Toxoplasma gondii TGGT1_234280 AMP deaminase

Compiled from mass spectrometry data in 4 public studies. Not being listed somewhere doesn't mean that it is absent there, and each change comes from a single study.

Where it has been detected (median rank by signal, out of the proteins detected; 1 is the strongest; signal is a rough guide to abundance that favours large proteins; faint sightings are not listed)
tachyzoites | rank 1000 of 4800 (2 studies, 860 to 1200)
cultured cells | rank 1500 of 2600 (1 study)

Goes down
Toxoplasma gondii tachyzoites (RH dKU80 background) complemented with TgPRO, grown in human fibroblasts and isolated; 1% oxygen vs 21% oxygen, in parasites with wild-type TgPRO: 1.4x (n=3)
Toxoplasma gondii tachyzoites (RH dKU80 background) complemented with TgPRO, grown in human fibroblasts and isolated; 1% oxygen vs 21% oxygen, in parasites with RNA-binding-deficient TgPRO mutant: 1.3x (n=3)